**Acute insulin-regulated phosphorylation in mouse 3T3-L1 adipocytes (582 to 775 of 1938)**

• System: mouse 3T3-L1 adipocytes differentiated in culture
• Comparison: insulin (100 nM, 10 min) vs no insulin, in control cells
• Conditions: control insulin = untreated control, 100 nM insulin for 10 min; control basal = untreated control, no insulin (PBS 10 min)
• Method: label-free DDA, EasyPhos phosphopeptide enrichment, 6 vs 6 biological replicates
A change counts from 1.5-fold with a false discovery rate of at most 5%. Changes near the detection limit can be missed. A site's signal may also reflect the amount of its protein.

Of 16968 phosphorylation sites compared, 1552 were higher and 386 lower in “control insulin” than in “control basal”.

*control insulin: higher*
gene name	site	accession	factor	replicates agreeing	q
Gorab	T90	Q8BRM2	9.9-fold	6/6	2e-05
Ulk1	S760	O70405	9.9-fold	6/6	0.002
Larp1b	S184	F6U5V1	9.8-fold	6/6	2e-08
Khdrbs1	S70	Q60749	9.8-fold	5/5	0.02
Bod1l	S236	E9Q6J5	9.8-fold	6/6	8e-07
Dab2ip	S995	Q3UHC7	9.8-fold	6/6	1e-07
Rab11fip2	S388	G3XA57	9.8-fold	6/6	2e-05
Wfs1	S3 and/or T5	P56695	9.8-fold	3/3	0.004
Add3	T12	Q9QYB5	9.8-fold	6/6	0.03
Cblb	S977	Q3TTA7	9.8-fold	6/6	0.01
Rangap1	T411	P46061	9.7-fold	2/2	0.01
Ulk1	S450	O70405	9.7-fold	6/6	5e-07
Raph1	T614	F2Z3U3	9.7-fold	3/3	0.03
Ahnak	S5630	E9Q616	9.7-fold	5/5	0.04
Ulk1	T643	O70405	9.5-fold	3/3	0.01
Dock7	T2114	Q8R1A4	9.5-fold	4/4	0.001
Tnks1bp1	S869	P58871	9.3-fold	6/6	3e-08
Pde3b	S296	Q61409	9.2-fold	6/6	5e-07
Plekhf2	S226	Q91WB4	9.2-fold	6/6	5e-08
Amfr	S542	Q9R049	9.2-fold	6/6	2e-07
Wbp11	S600	Q923D5	9.2-fold	6/6	5e-07
Ncor2	S67	Q9WU42	9.2-fold	6/6	7e-05
Marf1	S65	Q8BJ34	9.1-fold	6/6	2e-05
Mrtfa	S41	Q8K4J6	9.1-fold	6/6	3e-06
Cav1	Y25	P49817	9.1-fold	6/6	0.009
Larp1	Y754	Q6ZQ58	9.1-fold	4/4	0.006
Ubap2l	S436	Q80X50	9.1-fold	6/6	8e-06
Abhd15	S425	Q5F2F2	9-fold	6/6	1e-07
Stk11ip	S444	Q3TAA7	9-fold	6/6	0.0003
Spag7	S202	Q7TNE3	9-fold	6/6	0.002
Efr3a	S220	Q8BG67	9-fold	5/5	0.0008
Pdcd4	S457	Q61823	9-fold	6/6	2e-08
Trio	S2462	Q0KL02	8.9-fold	6/6	0.002
Tmf1	T360	B9EKI3	8.9-fold	4/4	0.006
Wfs1	S11	P56695	8.9-fold	6/6	3e-07
Ccm2	S402	Q8K2Y9	8.9-fold	6/6	0.001
Cdyl	T202	Q9WTK2	8.9-fold	4/4	0.005
Jmjd1c	S191	Q69ZK6	8.8-fold	4/4	0.02
Ahnak	S42	E9Q616	8.8-fold	6/6	5e-08
Etv6	S169	P97360	8.8-fold	5/5	0.001
Prag1	S722	Q571I4	8.8-fold	6/6	0.0002
Mrtfa	Y817	Q8K4J6	8.8-fold	4/4	4e-05
Ccdc9b	S138	A3KGF9	8.8-fold	5/5	0.0002
Pcbp1	S264	P60335	8.8-fold	6/6	5e-06
Mfsd8	S18	Q8BH31	8.7-fold	6/6	1e-05
Ints3	S1033	Q7TPD0	8.7-fold	6/6	0.002
Ppp1r12c	S411	Q3UMT1	8.7-fold	6/6	4e-08
Maged1	S166	Q9QYH6	8.6-fold	6/6	0.004
Wfs1	S9	P56695	8.6-fold	6/6	2e-06
Slc9a1	S707	Q61165	8.6-fold	6/6	0.0003
Raf1	S642	Q99N57	8.6-fold	6/6	2e-05
Igf1r	Y1167	Q60751	8.6-fold	6/6	0.0002
Mepce	S126	Q8K3A9	8.6-fold	6/6	1e-06
Bcl2l11	S73	O54918	8.6-fold	6/6	3e-07
Hdgfl2	S454	Q3UMU9	8.5-fold	6/6	5e-07
Ccdc51	S280	Q3URS9	8.5-fold	3/3	0.02
Gigyf2	S30	Q6Y7W8	8.5-fold	6/6	3e-06
Szt2	S3230	A2A9C3	8.4-fold	6/6	0.0004
Gigyf2	S26	Q6Y7W8	8.4-fold	6/6	8e-07
Ahnak	S5553	E9Q616	8.4-fold	6/6	3e-06
Washc2	T833	Q6PGL7	8.4-fold	6/6	3e-06
Pds5a	T1191	Q6A026	8.4-fold	4/4	0.01
Phf2	S622	Q9WTU0	8.4-fold	6/6	5e-08
Ahnak	S211	E9Q616	8.4-fold	6/6	1e-05
Hnrnpa1	S199	P49312	8.3-fold	6/6	2e-07
Bmi1	S314	P25916	8.3-fold	5/5	0.002
Riox1	S107	Q9JJF3	8.3-fold	6/6	0.0002
Usp10	S368	P52479	8.2-fold	4/4	0.0004
Oxsr1	S324	Q6P9R2	8.2-fold	3/3	0.03
Errfi1	S460	Q99JZ7	8.2-fold	6/6	0.008
Add3	S423	Q9QYB5	8.2-fold	6/6	5e-06
Tnks1bp1	T131	P58871	8.2-fold	6/6	2e-05
Scrib	S1287	Q80U72	8.2-fold	6/6	5e-08
Pfkfb3	S496	A7UAK5	8.2-fold	6/6	0.05
Irs1	S307	P35569	8.1-fold	6/6	0.0007
Trim33	S1134	Q99PP7	8.1-fold	6/6	0.01
Irf2bp2	T377	E9Q1P8	8.1-fold	5/5	0.03
Marf1	S71	Q8BJ34	8.1-fold	2/2	0.003
Ahnak	S4906	E9Q616	8-fold	6/6	1e-06
MGI:2138299	S193	Q922M7	8-fold	6/6	1e-06
Prkag2	S113	Q91WG5	8-fold	6/6	0.0002
Nos3	S1176	P70313	8-fold	6/6	1e-07
Akap11	S444	E9Q774	7.9-fold	5/5	0.003
Gab1	S420	Q9QYY0	7.9-fold	6/6	9e-05
Htt	S620	P42859	7.9-fold	2/2	0.05
Rprd2	S1117	Q6NXI6	7.9-fold	6/6	4e-07
Ric1	S1016	Q69ZJ7	7.9-fold	6/6	0.002
Birc2	S153	Q62210	7.9-fold	6/6	0.001
Osbpl5	T64	Q9ER64	7.9-fold	6/6	0.001
Vim	Y11	P20152	7.8-fold	4/4	0.02
Ncbp1	S22	Q3UYV9	7.8-fold	6/6	2e-06
Kif21a	S855	Q9QXL2	7.8-fold	6/6	0.0001
Phf8	S984	Q80TJ7	7.8-fold	6/6	3e-05

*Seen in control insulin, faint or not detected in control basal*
gene	site	accession	replicates detected
Exoc4	T238	O35382	5/6
Sh3pxd2a	S1007	O89032	5/6
Bahd1	S121	Q497V6	5/6
Epb41l1	T477	Q9Z2H5	5/6
Cic	S1224	Q924A2	5/6
Sh2b2	Y277	Q9JID9	6/6
Ark2n	S147	Q8BH50	5/6
Tef	S30	Q9JLC6	6/6

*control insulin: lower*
gene name	residue	protein id	factor	replicates agreeing	q
Mast4	S1368	Q811L6	2.3-fold	6/6	0.004
Pi4k2a	S47	Q2TBE6	2.3-fold	6/6	7e-05
Ahnak	S5555	E9Q616	2.3-fold	6/6	6e-05
Tex2	S294	Q6ZPJ0	2.3-fold	5/5	0.0009
Sorbs1	T51	Q62417	2.3-fold	6/6	0.04
MGI:2444899	T267	Q3UE31	2.3-fold	3/3	0.04
Ralgapb	S710	Q8BQZ4	2.3-fold	6/6	0.01
Ahnak	S213	E9Q616	2.3-fold	6/6	0.002
Pi4ka	S1439	E9Q3L2	2.3-fold	6/6	7e-05
Ndc1	S473	Q8VCB1	2.3-fold	6/6	0.01
Rbsn	S238	Q80Y56	2.3-fold	6/6	0.04
Abcc1	S927	O35379	2.2-fold	6/6	0.04
Map3k7	S427	Q62073	2.2-fold	4/4	0.006
Pcif1	S19	P59114	2.2-fold	6/6	0.006
Ralgapb	T379	Q8BQZ4	2.2-fold	6/6	0.0001
Sh3pxd2a	S812	O89032	2.2-fold	6/6	8e-05
Srrm2	S1780	Q8BTI8	2.2-fold	4/4	0.02
Msl3	S404	Q9WVG9	2.2-fold	6/6	2e-05
Scaper	S1072	F8VQ70	2.2-fold	4/4	0.02
Sik2	S534	Q8CFH6	2.2-fold	6/6	0.02
Pnn	S100	O35691	2.2-fold	6/6	0.0006
Ehbp1	S442 and/or S446	Q69ZW3	2.1-fold	6/6	0.05
Map3k7	T417	Q62073	2.1-fold	5/5	0.05
Arfgef2	S1518	A2A5R2	2.1-fold	6/6	0.003
Macf1	S3085	Q9QXZ0	2.1-fold	6/6	0.0003
Tmcc1	S134	Q69ZZ6	2.1-fold	6/6	0.0008
Tnrc6b	S600	Q8BKI2	2.1-fold	6/6	0.01
Nfix	S268	P70257	2.1-fold	6/6	0.002
Sipa1l3	S94	G3X9J0	2.1-fold	6/6	0.0003
C2cd2	S649	E9Q3C1	2.1-fold	6/6	0.004
Gys1	Y636	Q9Z1E4	2.1-fold	6/6	0.01
Zranb2	S290	Q9R020	2.1-fold	6/6	0.0009
Eif4g1	S1211	Q6NZJ6	2.1-fold	6/6	0.0006
Zranb2	S294	Q9R020	2.1-fold	6/6	0.0009
Pbx2	S330	O35984	2.1-fold	6/6	0.002
Dock11	T1352	A2AF47	2.1-fold	6/6	0.01
Znf106	S1040	O88466	2.1-fold	6/6	0.001
Tbc1d10b	S673	Q8BHL3	2.1-fold	6/6	0.0002
Map3k7	S432	Q62073	2.1-fold	5/5	0.001
Ostf1	S214	Q62422	2.1-fold	6/6	0.003
Srcap	T583	A0A087WQ44	2.1-fold	3/3	0.04
Vti1b	S145	O88384	2.1-fold	4/4	0.04
Cep170b	T338	Q80U49	2.1-fold	6/6	0.0002
Rps3a	S238	P97351	2.1-fold	5/5	0.02
Fnbp1	S299	Q80TY0	2-fold	6/6	0.0002
Phldb1	S378	Q6PDH0	2-fold	6/6	0.0002
Irf2bp2	S440	E9Q1P8	2-fold	6/6	0.02
Slain2	S378	Q8CI08	2-fold	6/6	0.02
Amotl1	S816	Q9D4H4	2-fold	5/5	0.02
Amotl1	S731	Q9D4H4	2-fold	6/6	0.005
Atat1	S315	Q8K341	2-fold	5/5	0.02
Phldb1	S472	Q6PDH0	2-fold	6/6	0.0001
Dlc1	S89	Q9R0Z9	2-fold	6/6	0.0001
Acad9	S478	Q8JZN5	2-fold	4/4	0.007
Slc9a1	S603	Q61165	2-fold	6/6	0.006
Ahnak	S5512	E9Q616	2-fold	6/6	0.02
Cep170b	S340	Q80U49	2-fold	5/5	0.0007
Spast	S266	Q9QYY8	2-fold	2/2	0.05
Srrm2	S1064	Q8BTI8	2-fold	6/6	0.03
Znf106	S1041	O88466	2-fold	6/6	0.0005
Mia2	S1117	Q91ZV0	2-fold	6/6	0.003
Ahnak	S5198	E9Q616	2-fold	6/6	0.03
Pak2	S132	Q8CIN4	2-fold	3/3	0.02
Zdhhc5	S398	Q8VDZ4	2-fold	5/5	0.005
Irs1	S343	P35569	1.9-fold	6/6	0.0005
Itpr1	S1755	P11881	1.9-fold	5/5	0.006
Cep170b	S709	Q80U49	1.9-fold	6/6	0.02
Mia2	S1112	Q91ZV0	1.9-fold	6/6	0.002
Arfgef1	S1563	G3X9K3	1.9-fold	6/6	0.002
Atxn2l	S683	Q7TQH0	1.9-fold	6/6	0.0004
Mia3	S1766	Q8BI84	1.9-fold	5/5	0.0003
Bltp3b	Y1012	A2RSJ4	1.9-fold	5/5	0.04
Nipbl	S709 and/or T713	Q6KCD5	1.9-fold	6/6	0.02
Ppig	S532	A2AR02	1.9-fold	6/6	0.03
Osbp	S377	Q3B7Z2	1.9-fold	6/6	0.002
Stxbp5	S760	Q8K400	1.9-fold	6/6	0.01
Eif4enif1	S137	Q9EST3	1.9-fold	6/6	0.002
Hps5	S534	P59438	1.9-fold	6/6	0.02
Sik2	S576	Q8CFH6	1.9-fold	6/6	0.003
Fbxo42	S488	Q6PDJ6	1.9-fold	6/6	0.0008
Cnot2	S242	Q8C5L3	1.9-fold	6/6	0.008
Map3k3	S340	Q61084	1.9-fold	5/5	0.03
Ahnak	S5303	E9Q616	1.9-fold	6/6	0.01
Ahnak	S2948	E9Q616	1.9-fold	6/6	0.04
Slc4a7	T276	Q8BTY2	1.9-fold	6/6	0.02
Arfgef2	S1521	A2A5R2	1.9-fold	6/6	0.005
Srrm2	S1067	Q8BTI8	1.9-fold	6/6	0.04
Tbc1d12	S307	Q6A039	1.9-fold	6/6	0.02
Spast	S243	Q9QYY8	1.8-fold	6/6	0.01
Apc	S1040	Q61315	1.8-fold	6/6	0.04
Sh3pxd2a	S405	O89032	1.8-fold	6/6	0.001
Itgb1bp1	S34	O35671	1.8-fold	5/5	0.02
Pcdh1	S951	Q8CFX3	1.8-fold	6/6	0.006